**PIP1.4, Probable aquaporin PIP1-4 in Arabidopsis thaliana**

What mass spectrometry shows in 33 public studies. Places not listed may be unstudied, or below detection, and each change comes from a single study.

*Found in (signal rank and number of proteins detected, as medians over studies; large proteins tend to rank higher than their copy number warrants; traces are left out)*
• seed [rank 1300 of 7800 (1 study)]
• leaf [rank 910 of 2900 (4 studies, 360 to 1500)]
• root [rank 1600 of 4800 (5 studies, 1100 to 3200)]
• seedling [rank 1800 of 4100 (8 studies, middle half 1500 to 2200)]
• shoot [rank 2100 of 4400 (5 studies, 800 to 4100)]
• whole plant [rank 2200 of 4600 (5 studies, 1000 to 5800)]
• rosette [rank 2500 of 4600 (2 studies, 2200 to 2700)]

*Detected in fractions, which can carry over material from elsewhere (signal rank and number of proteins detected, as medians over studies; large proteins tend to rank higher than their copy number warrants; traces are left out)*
• inflorescence, nuclei-enriched extract [rank 23 of 3200 (1 study)]
• root, plasma membrane [rank 240 of 4800 (1 study)]
• seed, polysomes [rank 1500 of 6400 (1 study)]

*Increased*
• rosettes of Arabidopsis thaliana plants; rve4/6/8 mutant vs wild type, both at ZT12: 3.1× (n=4)
• seeds of Arabidopsis thaliana accession Cvi-0 vs seeds of Arabidopsis thaliana accession Col-0; Cvi-0 vs Col-0, imbibed seeds, monosomal fraction: 2.5× (n=3)

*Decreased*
• leaves of 28-day-old Arabidopsis thaliana plants; pNHP1 line vs wild type: 1.8× (n=3)
• leaves of 28-day-old Arabidopsis thaliana plants; pNHP2 line vs wild type: 1.7× (n=3)
• roots of 14-day-old Arabidopsis thaliana seedlings grown on MS Gelzan plates; proUBQ10::sfGFP-MfnG (OMY-producing) vs wild type: 1.9× (n=3)
• seedlings of Arabidopsis thaliana Col-0; gun1-101 clpc1 double mutant (20 days) vs wild type (11 days): 1.6× (n=3)
• whole Arabidopsis thaliana plants; var1-1 mutant vs wild type, under cold stress at 12 °C: 2.4× (n=3)
• Arabidopsis thaliana plants; nitrogen starvation vs control with nitrogen, in atg5 knockout: 2× (n=4)
• Arabidopsis thaliana plants; nitrogen starvation vs control with nitrogen, in atg7 knockout: 2.3× (n=4)

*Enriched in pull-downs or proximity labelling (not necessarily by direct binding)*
• transgenic Arabidopsis thaliana seedlings expressing TurboID fusions, grown 16 days on 14N or 15N medium; BIN2-YFP-TurboID vs YFP-YFP-TurboID proximity labeling: 4.2× (n=2)
• streptavidin pull-downs from 7-day-old Arabidopsis thaliana seedlings expressing TurboID-Venus-ROP6 vs streptavidin pull-downs from 7-day-old Arabidopsis thaliana seedlings expressing TurboID-YFP; TurboID-ROP6 pull-down vs TurboID-YFP alone, both mock-treated: quantified only in ROP6 mock (n=3)
• streptavidin pull-downs from 7-day-old Arabidopsis thaliana seedlings expressing TurboID-Venus-ROP6 vs streptavidin pull-downs from 7-day-old Arabidopsis thaliana seedlings expressing TurboID-YFP; TurboID-ROP6 pull-down vs TurboID-YFP alone, both IAA-treated: 4.4× (n=3)
• miniTurbo proximity-labelling pull-downs from Arabidopsis thaliana seedlings; NRL5-miniTurbo pull-down vs promoter-only YFP-miniTurbo, both on control plates: 2.6× (n=6)
• anti-GFP pull-downs from 3-week-old Arabidopsis thaliana plants; AtMC3-GFP pull-down vs wild-type (no GFP) pull-down, both after water withdrawal for 5 days: 7× (n=4)